Title: P4H4 – Probable prolyl 4-hydroxylase 4 in Arabidopsis thaliana

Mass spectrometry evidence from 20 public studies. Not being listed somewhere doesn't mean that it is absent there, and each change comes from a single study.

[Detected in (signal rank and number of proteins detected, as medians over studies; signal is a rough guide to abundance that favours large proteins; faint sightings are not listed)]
seed — #1900 of 7800 (1 study)
dry seed — #1200 of 2800 (1 study)
leaf epidermis — #1700 of 3700 (1 study)
leaf — #1900 of 4300 (1 study)
whole plant — #3100 of 8400 (2 studies, 2500 to 3600)
cell suspension culture — #2700 of 4800 (1 study)
leaf epidermis (Arabidopsis thaliana with Fusarium graminearum) — #2300 of 3600 (1 study)
seedling — #2900 of 5400 (5 studies, 1400 to 3000)
mature pollen — #2600 of 3700 (1 study)
root — #3600 of 6600 (5 studies, 2400 to 4900)

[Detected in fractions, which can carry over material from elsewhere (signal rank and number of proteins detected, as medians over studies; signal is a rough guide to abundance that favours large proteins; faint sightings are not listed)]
seed, monosomes — #930 of 6300 (1 study)
seed, polysomes — #1000 of 5300 (1 study)

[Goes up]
bpg2 mutant with heterozygous uS10c deletion vs wild type [3-day-old Arabidopsis thaliana seedlings]: 2.4× (n=3)
150 mM NaCl for 2 days vs untreated, in Col-0 [seedlings of Arabidopsis thaliana Col-0]: 2.9× (n=3)
nitrogen starvation vs control with nitrogen, in atg5 knockout [Arabidopsis thaliana plants]: 1.6× (n=4)
nitrogen starvation vs control with nitrogen, in atg7 knockout [Arabidopsis thaliana plants]: 1.9× (n=4)

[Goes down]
imbibed (48 h) vs after-ripened seeds, monosomal fraction [seeds of Arabidopsis thaliana accession Col-0]: 3× (n=3)
imbibed (48 h) vs after-ripened seeds, monosomal fraction [seeds of Arabidopsis thaliana accession Cvi-0]: 4× (n=3)
Cvi-0 vs Col-0, imbibed seeds, monosomal fraction [seeds of Arabidopsis thaliana accession Cvi-0 vs seeds of Arabidopsis thaliana accession Col-0]: 2× (n=3)
Cvi-0 vs Col-0, imbibed seeds, polysomal fraction [seeds of Arabidopsis thaliana accession Cvi-0 vs seeds of Arabidopsis thaliana accession Col-0]: 2.6× (n=3)
24 h white light vs 0 h (etiolated) [whole seedlings of Arabidopsis thaliana Col-0 grown 3 days in the dark]: 1.6× (n=3)
72 h white light vs 0 h (etiolated) [whole seedlings of Arabidopsis thaliana Col-0 grown 3 days in the dark]: 2.5× (n=3)
96 h white light vs 0 h (etiolated) [whole seedlings of Arabidopsis thaliana Col-0 grown 3 days in the dark]: 2.6× (n=3)